Title: CT55 Cancer/testis antigen 55, Homo sapiens

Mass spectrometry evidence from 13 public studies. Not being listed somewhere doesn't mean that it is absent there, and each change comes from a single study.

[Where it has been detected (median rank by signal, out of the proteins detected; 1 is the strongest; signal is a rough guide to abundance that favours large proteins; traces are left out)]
- HT-1080 cells | rank 3300 of 6600 (4 studies, 2500 to 4600)
- BLM cells | rank 3900 of 7700 (1 study)
- K562 cells | rank 3800 of 7000 (8 studies, middle half 3400 to 4500)
- melanoma cells | rank 4100 of 7400 (1 study)
- SK-MEL-2 cells | rank 4600 of 8000 (1 study)
- SK-MEL-147 cells | rank 5100 of 8000 (1 study)

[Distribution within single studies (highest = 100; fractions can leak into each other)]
- K562 cells 100, BLM cells 54, SK-MEL-2 cells 38, SK-MEL-147 cells 26